## fetA – Probable iron export ATP-binding protein FetA, Escherichia coli

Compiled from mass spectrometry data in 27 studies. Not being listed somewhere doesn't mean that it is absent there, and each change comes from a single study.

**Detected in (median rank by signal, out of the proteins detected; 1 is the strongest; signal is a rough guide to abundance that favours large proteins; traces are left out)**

cultured cells (Escherichia coli with Escherichia phage hildybeyeler); #1100 of 2400 (1 study)
cultured cells; #1200 of 2000 (21 studies, middle half 1100 to 1400)
biofilm; #1400 of 2400 (1 study)
cultured cells (Escherichia coli with Escherichia virus T7); #1600 of 2700 (1 study)

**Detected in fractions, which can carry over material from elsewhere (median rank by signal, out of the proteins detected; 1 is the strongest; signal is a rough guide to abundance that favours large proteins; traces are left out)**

cultured cells, protein aggregates; #590 of 2400 (1 study)

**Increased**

periplasmic hGH production (Hbp signal peptide) vs empty vector [Escherichia coli W3110 Δrha cells carrying a rhamnose-inducible expression vector, grown in LB]: quantified only in Hbp-hGH (n=3)
periplasmic hGH production (PhoA signal peptide) vs empty vector [Escherichia coli W3110 Δrha cells carrying a rhamnose-inducible expression vector, grown in LB]: quantified only in PhoA-hGH (n=3)
stationary phase (22 h) vs exponential phase (3 h) [Escherichia coli BLR(DE3) cells grown in Luria Bertani broth]: 4.3× (n=5)

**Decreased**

nitroxoline-resistant mutant M7 vs wild type [Escherichia coli ATCC 25922 grown to early stationary phase in Mueller-Hinton broth]: 1.6× (n=4)
nitroxoline-resistant mutant M10 vs wild type [Escherichia coli ATCC 25922 grown to early stationary phase in Mueller-Hinton broth]: 1.6× (n=4)